== A-type potassium channel modulatory protein KCNIP1 (Kcnip1), Mus musculus ==

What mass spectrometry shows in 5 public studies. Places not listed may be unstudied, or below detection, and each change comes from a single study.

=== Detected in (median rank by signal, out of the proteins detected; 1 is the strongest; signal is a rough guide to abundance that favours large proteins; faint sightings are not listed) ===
  cerebellum | #4100 of 6900 (1 study)
  brain | #4400 of 6700 (2 studies, 4400 to 4500)
  striatum | #5400 of 7800 (1 study)
  thalamus | #6000 of 8800 (1 study)